== RING-type domain-containing protein (RNF214) in Gallus gallus ==

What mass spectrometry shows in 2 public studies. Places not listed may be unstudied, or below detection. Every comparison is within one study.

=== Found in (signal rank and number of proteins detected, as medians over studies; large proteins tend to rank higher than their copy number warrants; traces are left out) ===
  bursa of Fabricius (Gallus gallus with Reticuloendotheliosis virus): #3500 of 5600 (1 study)
  chondrogenic micromass culture: #4100 of 5900 (1 study)

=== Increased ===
  chondrogenic micromass cultures from chicken embryonic limb bud chondroprogenitor cells; day 15 vs day 1 of chondrogenic culture: 1.9-fold (n=3)
  chondrogenic micromass cultures from chicken embryonic limb bud chondroprogenitor cells; day 6 vs day 1 of chondrogenic culture: 2.2-fold (n=3)